## MSMEG_6565 – N-acetyltransferase domain-containing protein, Mycolicibacterium smegmatis

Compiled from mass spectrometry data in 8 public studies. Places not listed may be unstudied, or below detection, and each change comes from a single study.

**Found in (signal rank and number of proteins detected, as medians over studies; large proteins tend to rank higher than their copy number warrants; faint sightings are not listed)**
• cultured cells  no. 530 of 2800 (7 studies, 180 to 620)

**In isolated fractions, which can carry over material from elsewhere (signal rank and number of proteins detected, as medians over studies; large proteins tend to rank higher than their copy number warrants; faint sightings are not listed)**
• cultured cells, soluble fraction  no. 260 of 1600 (1 study)
• cultured cells, ribosomes  no. 520 of 3100 (1 study)